Tln1 (Talin 1), Rattus norvegicus

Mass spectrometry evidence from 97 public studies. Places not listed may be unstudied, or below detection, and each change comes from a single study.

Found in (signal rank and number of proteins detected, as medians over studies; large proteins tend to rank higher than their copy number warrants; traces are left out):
- cardiomyocyte-neuron co-culture	no. 12 of 2500 (1 study)
- neurointermediate lobe of pituitary	no. 24 of 7400 (2 studies, 19 to 28)
- Sertoli cells	no. 30 of 4400 (1 study)
- cardiac fibroblasts	no. 27 of 2800 (1 study)
- cardiomyocytes	no. 33 of 4000 (3 studies, 13 to 280)
- colon	no. 26 of 1800 (1 study)
- oligodendrocyte precursor cells	no. 37 of 3400 (1 study)
- astrocytes	no. 36 of 2200 (2 studies, 35 to 38)
- left atrium	no. 84 of 5600 (1 study)
- biotube graft	no. 47 of 1600 (1 study)
- right atrium	no. 98 of 5700 (1 study)
- atrial cardiomyocytes	no. 97 of 4400 (1 study)
- lung	no. 130 of 7600 (2 studies, 110 to 150)
- R28 cells	no. 100 of 4200 (1 study)
- RCS cells	no. 100 of 3400 (1 study)
- right ventricle	no. 140 of 5300 (1 study)
- ovary	no. 100 of 2400 (1 study)
- INS-1 cells	no. 150 of 5000 (1 study)
- cochlea	no. 100 of 2000 (1 study)
- left ventricle	no. 170 of 5400 (1 study)
- thymus	no. 170 of 3800 (1 study)
- blood	no. 100 of 1400 (1 study)
- primitive heart tube	no. 260 of 7100 (1 study)
- C6 cells	no. 90 of 770 (1 study)
- prostate	no. 230 of 3900 (1 study)
- heart left ventricle	no. 240 of 3300 (5 studies, 49 to 540)
- glomerulus	no. 350 of 6200 (1 study)
- skin	no. 120 of 780 (1 study)
- NR8383 cells	no. 360 of 6000 (1 study)
- bone marrow mesenchymal stromal cells	no. 440 of 7300 (1 study)
- heart primordium	no. 460 of 7200 (1 study)
- liver	no. 330 of 3500 (9 studies, middle half 290 to 570)
- INS-1E cells	no. 490 of 6300 (2 studies, 47 to 940)
- liver microtissues	no. 180 of 880 (1 study)
- trigeminal ganglion	no. 450 of 4800 (1 study)
- heart	no. 380 of 3200 (10 studies, middle half 250 to 460)
- cerebrospinal fluid	no. 210 of 990 (1 study)
- kidney	no. 700 of 6200 (4 studies, 380 to 840)
- frontal cortex	no. 780 of 5800 (2 studies, 390 to 1200)
- medial prefrontal cortex	no. 710 of 4500 (1 study)
- kidney tubules	no. 850 of 5900 (1 study)
- spinal cord	no. 950 of 6700 (2 studies, 320 to 1600)
- skeletal muscle	no. 730 of 3400 (1 study)
- bronchoalveolar lavage fluid	no. 420 of 1100 (1 study)
- cultured neuronal cells	no. 1000 of 6300 (1 study)
- ependymal cells	no. 440 of 1100 (1 study)
- spermatocytes	no. 890 of 4300 (1 study)
- submandibular gland	no. 970 of 4700 (1 study)
- hippocampus	no. 970 of 4600 (8 studies, middle half 710 to 1500)
- cerebral cortex	no. 910 of 3900 (1 study)
- spermatids	no. 970 of 4200 (1 study)
- PC12 cells	no. 940 of 3700 (2 studies, 770 to 1100)
- periodontal ligament	no. 400 of 600 (1 study)
- testis	no. 1200 of 4400 (2 studies, 1000 to 1300)
- plantaris muscle	no. 590 of 1100 (1 study)
- cortical neurons	no. 1200 of 4700 (1 study)
- medial amygdala	no. 1200 of 4500 (1 study)
- cerebellar white matter	no. 1400 of 4900 (1 study)
- cerebellum molecular layer	no. 1700 of 5100 (1 study)
- neocortex	no. 1400 of 3300 (1 study)
- brain	no. 1500 of 3600 (4 studies, 1200 to 2200)
- urine	no. 1100 of 1900 (1 study)
- nucleus accumbens	no. 2000 of 5900 (2 studies, 780 to 3200)
- primary hepatocytes	no. 1300 of 2200 (1 study)

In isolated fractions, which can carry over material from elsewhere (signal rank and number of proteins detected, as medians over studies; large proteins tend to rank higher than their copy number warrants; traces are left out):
- L6 myoblasts, membranes	no. 29 of 6200 (1 study)
- cardiomyocytes, membranes and myofilaments	no. 22 of 1500 (1 study)
- right ventricle, mitochondria	no. 63 of 2500 (1 study)
- spleen, extracellular matrix extract	no. 45 of 480 (1 study)
- INS-1E cells, cytoplasm	no. 350 of 6800 (1 study)
- juxtamedullary renal cortex, depleted of abundant proteins	no. 170 of 1500 (1 study)
- outer renal cortex, depleted of abundant proteins	no. 170 of 1500 (1 study)
- heart, mitochondria	no. 170 of 790 (1 study)
- frontal cortex, synaptosomes	no. 560 of 6700 (1 study)
- cultured neuronal cells, culture medium	no. 770 of 2900 (1 study)
- hippocampus, synaptoneurosomes	no. 960 of 3800 (1 study)
- liver, microsomes	no. 1300 of 5400 (1 study)

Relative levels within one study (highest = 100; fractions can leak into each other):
- lung 100, kidney 32, skeletal muscle 20, testis 13
- fractions of INS-1E cells: cytoplasm 100, whole 24, nucleus 2, membranes 1

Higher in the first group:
- right cerebral cortex of adult rats; MCAO with 7 days reperfusion vs sham: 2.2× (n=4)
- right cerebral cortex of adult rats; MCAO with 14 days reperfusion vs sham: 2× (n=4)
- heart tissue of rats; myocardial infarction vs sham operation, 15 days after operation: 1.6× (n=3)
- left ventricular myocardium of adult male Sprague-Dawley rats; 4 h after 13.5 min ischemia-reperfusion vs early time point, without preconditioning: 1.4× (n=8)
- hippocampus of 8.5-month-old male rats; NHE6 knockout vs wild type: 1.3× (n=7)
- neonatal rat ventricular myocytes in culture; Tbx18 transduction vs GFP transduction: 1.3× (n=5)

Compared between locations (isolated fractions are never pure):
- Rattus norvegicus; brain vs liver: 1.8× lower (n=3)
- Rattus norvegicus; C6 glioma cells vs astrocytes: 3.1× lower (n=11)
- femoral bone tissue of rats; defect callus with scaffold vs contralateral bone, non-diabetic rats, 21 days: 1.5× lower (n=4)
- femoral bone tissue of rats; defect callus with scaffold vs contralateral bone, diabetic rats, 21 days: 1.9× lower (n=4)
- Rattus norvegicus INS-1E cells; cytoplasm vs total lysate: 3× higher (n=3)
- Rattus norvegicus INS-1E cells; membrane fraction vs total lysate: 26× lower (n=3)
- Rattus norvegicus INS-1E cells; nucleus vs total lysate: 11× lower (n=3)
- Rattus norvegicus; kidney vs liver: 1.5× higher (n=3)
- Rattus norvegicus; tubules vs glomeruli, after ex vivo perifusion: 3.1× lower (n=3)
- Rattus norvegicus; lung vs kidney: 3× higher (n=4)
- Rattus norvegicus; testis vs kidney: 2.3× lower (n=4)